**A0A287WS67 (Uncharacterized protein) in Hordeum vulgare**

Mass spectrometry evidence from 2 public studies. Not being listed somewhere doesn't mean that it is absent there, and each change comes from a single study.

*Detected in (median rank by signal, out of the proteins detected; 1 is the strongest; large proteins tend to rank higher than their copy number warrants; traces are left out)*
- root tip | no. 360 of 3900 (1 study)
- shoot | no. 440 of 1800 (1 study)
- root | no. 610 of 1900 (1 study)

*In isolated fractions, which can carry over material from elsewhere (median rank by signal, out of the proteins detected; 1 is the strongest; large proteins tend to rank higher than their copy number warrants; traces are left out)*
- root tip, chromosomes | no. 910 of 3400 (1 study)
- root tip, chromosome-depleted fraction | no. 1000 of 4200 (1 study)

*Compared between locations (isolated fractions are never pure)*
- shoot vs root, untreated [Hordeum vulgare]: 1.7× higher (n=3)